Interleukin-19 (IL19), Homo sapiens

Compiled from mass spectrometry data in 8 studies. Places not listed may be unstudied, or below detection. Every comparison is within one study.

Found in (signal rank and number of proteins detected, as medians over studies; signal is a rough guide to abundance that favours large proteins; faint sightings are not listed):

• tear fluid  rank 720 of 2700 (4 studies, 300 to 1800)
• uterine fluid  rank 1700 of 2400 (1 study)

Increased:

• adrenocortical tumour vs normal adrenal tissue — adrenal gland tissue from children — 1.6× (n=32)
• LYN knockout vs wild type — secreted proteins in serum-free conditioned medium of human HS-5 bone marrow stromal cells — quantified only in LYN KO (n=3)

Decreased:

• differentiated vs undifferentiated, wild type — human SH-SY5Y neuroblastoma cells — 3.5× (n=3)